# Plasmodium falciparum CHCH domain-containing protein (PF3D7_1467700)

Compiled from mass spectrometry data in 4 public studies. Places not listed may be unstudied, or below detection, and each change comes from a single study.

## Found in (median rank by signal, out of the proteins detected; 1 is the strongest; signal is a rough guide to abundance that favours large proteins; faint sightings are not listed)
* gametocytes; rank 1200 of 4300 (1 study)
* stage V gametocytes; rank 1000 of 2300 (1 study)
* cultured cells; rank 2600 of 3800 (2 studies, 2400 to 2800)
* asexual blood stage (Plasmodium falciparum with Homo sapiens); rank 4100 of 5900 (1 study)

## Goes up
* DPL deletion vs wild type, day 12 — Plasmodium falciparum IGP2 gametocytes in cultured human red blood cells — 1.5× (n=4)